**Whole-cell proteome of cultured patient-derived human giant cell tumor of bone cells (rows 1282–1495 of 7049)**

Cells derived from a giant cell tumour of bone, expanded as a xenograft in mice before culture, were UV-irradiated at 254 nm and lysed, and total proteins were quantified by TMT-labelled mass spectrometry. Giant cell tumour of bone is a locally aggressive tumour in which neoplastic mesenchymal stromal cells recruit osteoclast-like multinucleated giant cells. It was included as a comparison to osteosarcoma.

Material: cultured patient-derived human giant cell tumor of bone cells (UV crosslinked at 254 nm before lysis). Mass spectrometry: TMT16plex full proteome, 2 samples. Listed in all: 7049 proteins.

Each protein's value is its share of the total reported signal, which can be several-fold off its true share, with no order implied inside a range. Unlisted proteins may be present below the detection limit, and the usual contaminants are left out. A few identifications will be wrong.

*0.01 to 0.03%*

| Gene name | Name |
| --- | --- |
| ABCD3 | ATP-binding cassette sub-family D member 3 |
| ADNP | Activity-dependent neuroprotector homeobox protein |
| AIMP2 | Aminoacyl tRNA synthase complex-interacting multifunctional protein 2 |
| ALDH2 | Aldehyde dehydrogenase, mitochondrial |
| ANAPC1 | Anaphase-promoting complex subunit 1 |
| ANKFY1 | Rabankyrin-5 |
| ANXA11 | Annexin A11 |
| ATL3 | Atlastin-3 |
| ATP1B3 | Sodium/potassium-transporting ATPase subunit beta-3 |
| ATP6V1B2 | V-type proton ATPase subunit B, brain isoform |
| AXL | Tyrosine-protein kinase receptor UFO |
| BAX | Apoptosis regulator BAX |
| BAZ1A | Bromodomain adjacent to zinc finger domain protein 1A |
| BOD1L1 | Biorientation of chromosomes in cell division protein 1-like 1 |
| CARM1 | Histone-arginine methyltransferase CARM1 |
| CBX3 | Chromobox protein homolog 3 |
| CBX5 | Chromobox protein homolog 5 |
| CCDC124 | Coiled-coil domain-containing protein 124 |
| CD2BP2 | CD2 antigen cytoplasmic tail-binding protein 2 |
| CDC16 | Cell division cycle protein 16 homolog |
| CDC42BPB | Serine/threonine-protein kinase MRCK beta |
| CDV3 | Protein CDV3 homolog |
| CELF1 | CUG triplet repeat, RNA binding protein 1, isoform CRA_c |
| CFL2 | Cofilin-2 |
| CHMP4B | Charged multivesicular body protein 4b |
| CMTR1 | Cap-specific mRNA (nucleoside-2'-O-)-methyltransferase 1 |
| CNP | 2',3'-cyclic-nucleotide 3'-phosphodiesterase |
| COPG1 | Coatomer subunit gamma-1 |
| COX6C | Cytochrome c oxidase subunit 6C |
| CPD | Carboxypeptidase D |
| CPSF2 | Cleavage and polyadenylation specificity factor subunit 2 |
| CPSF6 | Cleavage and polyadenylation specificity factor subunit 6 |
| CRNKL1 | Crooked neck-like protein 1 |
| CSTF1 | Cleavage stimulation factor subunit 1 |
| DBNL | Drebrin-like protein |
| DBT | Lipoamide acyltransferase component of branched-chain alpha-keto acid dehydrogenase complex, mitochondrial |
| DCTN2 | Dynactin subunit 2 |
| DDX10 | Probable ATP-dependent RNA helicase DDX10 |
| DDX20 | Probable ATP-dependent RNA helicase DDX20 |
| DDX39A | ATP-dependent RNA helicase DDX39A |
| DDX50 | ATP-dependent RNA helicase DDX50 |
| DDX54 | ATP-dependent RNA helicase DDX54 |
| DHX38 | Pre-mRNA-splicing factor ATP-dependent RNA helicase PRP16 |
| DOCK5 | Dedicator of cytokinesis protein 5 |
| DTYMK | Thymidylate kinase |
| DUT | Deoxyuridine 5'-triphosphate nucleotidohydrolase, mitochondrial |
| DYNC1I2 | Cytoplasmic dynein 1 intermediate chain 2 |
| DYNC1LI2 | Cytoplasmic dynein 1 light intermediate chain 2 |
| ECI1 | Enoyl-CoA delta isomerase 1, mitochondrial |
| EEF1E1 | Eukaryotic translation elongation factor 1 epsilon-1 |
| EIF4A2 | Eukaryotic initiation factor 4A-II |
| ELAVL1 | ELAV-like protein 1 |
| ERLIN1 | Erlin-1 |
| ESD | S-formylglutathione hydrolase |
| EXOC1 | Exocyst complex component 1 |
| EXOC3 | Exocyst complex component 3 |
| FAF1 | FAS-associated factor 1 |
| FANCI | Fanconi anemia group I protein |
| FAT1 | Protocadherin Fat 1 |
| FBL | rRNA 2'-O-methyltransferase fibrillarin |
| FDPS | Farnesyl pyrophosphate synthase |
| FLOT1 | Flotillin-1 |
| GCDH | Glutaryl-CoA dehydrogenase, mitochondrial |
| GCLC | Glutamate--cysteine ligase catalytic subunit |
| GIT1 | ARF GTPase-activating protein GIT1 |
| GLS | Glutaminase kidney isoform, mitochondrial |
| GNAS | Guanine nucleotide-binding protein G(s) subunit alpha isoforms short |
| GOLGA2 | Golgin subfamily A member 2 |
| GPHN | Gephyrin |
| GPKOW | G-patch domain and KOW motifs-containing protein |
| GRB2 | Growth factor receptor-bound protein 2 |
| GRSF1 | G-rich sequence factor 1 |
| GTF3C4 | General transcription factor 3C polypeptide 4 |
| H2AX | Histone H2AX |
| HERC4 | Probable E3 ubiquitin-protein ligase HERC4 |
| HM13 | Signal peptide peptidase |
| HMGCS1 | Hydroxymethylglutaryl-CoA synthase, cytoplasmic |
| HNRNPH2 | Heterogeneous nuclear ribonucleoprotein H2 |
| HSPA14 | Heat shock 70 kDa protein 14 |
| HSPBP1 | Hsp70-binding protein 1 |
| IL18 | Interleukin-18 |
| INF2 | Inverted formin-2 |
| INTS1 | Integrator complex subunit 1 |
| ITSN2 | Intersectin-2 |
| IWS1 | Protein IWS1 homolog |
| JPT2 | Jupiter microtubule associated homolog 2 |
| KDM1A | Lysine-specific histone demethylase 1A |
| KLC2 | Kinesin light chain 2 |
| KRI1 | Protein KRI1 homolog |
| LRPAP1 | Alpha-2-macroglobulin receptor-associated protein |
| LSM14B | Protein LSM14 homolog B |
| M6PR | Cation-dependent mannose-6-phosphate receptor |
| MAD1L1 | Mitotic spindle assembly checkpoint protein MAD1 |
| MAP1S | Microtubule-associated protein 1S |
| MAP7D1 | MAP7 domain-containing protein 1 |
| MCCC2 | Methylcrotonoyl-CoA carboxylase beta chain, mitochondrial |
| MRPL19 | Large ribosomal subunit protein bL19m |
| MRPL44 | Large ribosomal subunit protein mL44 |
| MTA1 | Metastasis-associated protein MTA1 |
| MYO5A | Unconventional myosin-Va |
| NAA10 | N-alpha-acetyltransferase 10 |
| NCSTN | Nicastrin |
| NDUFA12 | NADH dehydrogenase [ubiquinone] 1 alpha subcomplex subunit 12 |
| NDUFA9 | NADH dehydrogenase [ubiquinone] 1 alpha subcomplex subunit 9, mitochondrial |
| NDUFV3 | NADH dehydrogenase [ubiquinone] flavoprotein 3, mitochondrial |
| NHLRC2 | NHL repeat-containing protein 2 |
| NOC2L | Nucleolar complex protein 2 homolog |
| NOL11 | Nucleolar protein 11 |
| NOL6 | Nucleolar protein 6 |
| NOP16 | Nucleolar protein 16 |
| NUCB1 | Nucleobindin-1 |
| NUDCD3 | NudC domain-containing protein 3 |
| NUF2 | Kinetochore protein Nuf2 |
| NUP160 | Nuclear pore complex protein Nup160 |
| ODF2 | Outer dense fiber protein 2 |
| OSBP | Oxysterol-binding protein 1 |
| P4HA2 | Prolyl 4-hydroxylase subunit alpha-2 |
| PALS1 | Protein PALS1 |
| PC | Pyruvate carboxylase, mitochondrial |
| PCBP1 | Poly(rC)-binding protein 1 |
| PCNP | PEST proteolytic signal-containing nuclear protein |
| PDCD5 | Programmed cell death protein 5 |
| PDXDC1 | Pyridoxal-dependent decarboxylase domain-containing protein 1 |
| PES1 | Pescadillo homolog |
| PLS1 | Plastin-1 |
| POLR1B | DNA-directed RNA polymerase I subunit RPA2 |
| POLR1E | DNA-directed RNA polymerase I subunit RPA49 |
| POLR3B | DNA-directed RNA polymerase III subunit RPC2 |
| POP1 | Ribonucleases P/MRP protein subunit POP1 |
| POR | NADPH--cytochrome P450 reductase |
| PPAT | Amidophosphoribosyltransferase |
| PPWD1 | Peptidylprolyl isomerase domain and WD repeat-containing protein 1 |
| PRDX3 | Thioredoxin-dependent peroxide reductase, mitochondrial |
| PRDX5 | Peroxiredoxin-5, mitochondrial |
| PRIM2 | DNA primase large subunit |
| PRRC1 | Protein PRRC1 |
| PSMA2 | Proteasome subunit alpha type |
| PSMD7 | 26S proteasome non-ATPase regulatory subunit 7 |
| PSPH | Phosphoserine phosphatase |
| PTGES3 | Prostaglandin E synthase 3 |
| PTK7 | Inactive tyrosine-protein kinase 7 |
| PTPN14 | Tyrosine-protein phosphatase non-receptor type 14 |
| PURA | Transcriptional activator protein Pur-alpha |
| PUS1 | tRNA pseudouridine synthase |
| PXN | Paxillin |
| QRICH1 | Transcriptional regulator QRICH1 |
| RAB14 | Ras-related protein Rab-14 |
| RAB3GAP1 | Rab3 GTPase-activating protein catalytic subunit |
| RAB5C | Ras-related protein Rab-5C |
| RAP1GDS1 | Rap1 GTPase-GDP dissociation stimulator 1 |
| RBBP4 | Histone-binding protein RBBP4 |
| RCC1 | Regulator of chromosome condensation |
| RCN2 | Reticulocalbin-2 |
| RETSAT | All-trans-retinol 13,14-reductase |
| RICTOR | Rapamycin-insensitive companion of mTOR |
| RNASEH2A | Ribonuclease H2 subunit A |
| RNPEP | Aminopeptidase B |
| RPL22L1 | 60S ribosomal protein L22-like 1 |
| RPL26 | Large ribosomal subunit protein uL24 |
| RPL37A | Large ribosomal subunit protein eL43 |
| RPS14 | Small ribosomal subunit protein uS11 |
| SAFB2 | Scaffold attachment factor B2 |
| SCAF8 | Protein SCAF8 |
| SDAD1 | Protein SDA1 homolog |
| SEC23A | Protein transport protein Sec23A |
| SLC1A5 | Neutral amino acid transporter B(0) |
| SLC4A1AP | Kanadaptin |
| SLTM | SAFB-like transcription modulator |
| SMARCE1 | SWI/SNF-related matrix-associated actin-dependent regulator of chromatin subfamily E member 1 |
| SMU1 | WD40 repeat-containing protein SMU1 |
| SNAP23 | Synaptosomal-associated protein 23 |
| SNU13 | NHP2-like protein 1 |
| SNX9 | Sorting nexin |
| SPART | Spartin |
| SPRYD4 | SPRY domain-containing protein 4 |
| SRPRB | Signal recognition particle receptor subunit beta |
| SUGP2 | SURP and G-patch domain-containing protein 2 |
| SUN1 | SUN domain-containing protein 1 |
| TBC1D15 | TBC1 domain family member 15 |
| TBCA | Tubulin-specific chaperone A |
| TCEA1 | Transcription elongation factor A protein 1 |
| TCEB2 | Transcription elongation factor B (SIII), polypeptide 2 (18kDa, elongin B), isoform CRA_b |
| TECR | Very-long-chain enoyl-CoA reductase |
| TKFC | Triokinase/FMN cyclase |
| TMED10 | Transmembrane emp24 domain-containing protein 10 |
| TMEM214 | Transmembrane protein 214 |
| TMEM43 | Transmembrane protein 43 |
| TNS3 | Tensin-3 |
| TOR1AIP2 | Torsin-1A-interacting protein 2 |
| TPP1 | Tripeptidyl-peptidase 1 |
| TRIP4 | Activating signal cointegrator 1 |
| TRMT5 | tRNA (guanine(37)-N(1))-methyltransferase |
| TRRAP | Transformation/transcription domain-associated protein |
| TSN | Translin |
| TTC27 | Tetratricopeptide repeat protein 27 |
| TTI1 | TELO2-interacting protein 1 homolog |
| TUBA4A | Tubulin alpha-4A chain |
| UAP1 | UDP-N-acetylhexosamine pyrophosphorylase |
| UBE2K | Ubiquitin-conjugating enzyme E2 K |
| UBE3C | Ubiquitin-protein ligase E3C |
| UQCRC1 | Cytochrome b-c1 complex subunit 1, mitochondrial |
| UQCRFS1 | Cytochrome b-c1 complex subunit Rieske, mitochondrial |
| UTP11 | Probable U3 small nucleolar RNA-associated protein 11 |
| UTP25 | U3 small nucleolar RNA-associated protein 25 homolog |
| VCPIP1 | Deubiquitinating protein VCPIP1 |
| VPS18 | Vacuolar protein sorting-associated protein 18 homolog |
| WDHD1 | WD repeat and HMG-box DNA-binding protein 1 |
| WDR44 | WD repeat-containing protein 44 |
| YME1L1 | ATP-dependent zinc metalloprotease YME1L1 |
| YWHAB | 14-3-3 protein beta/alpha |
| YY1 | Transcriptional repressor protein YY1 |
| ZC3H11A | Zinc finger CCCH domain-containing protein 11A |
| ZC3H14 | Zinc finger CCCH domain-containing protein 14 |
| ZNF326 | DBIRD complex subunit ZNF326 |